Oryza sativa Os04g0538166, Os04g0538166 protein

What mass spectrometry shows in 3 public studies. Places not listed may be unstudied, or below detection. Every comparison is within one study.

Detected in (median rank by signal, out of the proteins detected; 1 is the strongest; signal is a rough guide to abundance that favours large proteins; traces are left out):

  leaf; rank 880 of 3300 (2 studies, 280 to 1500)
  shoot; rank 1800 of 4300 (1 study)
  shoot (Oryza sativa with Rhizoctonia solani); rank 1900 of 4300 (1 study)

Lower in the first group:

  Schizotetranychus oryzae infestation vs control [leaves of greenhouse-grown Oryza sativa cv. Nipponbare plants]: 1.8× (n=3)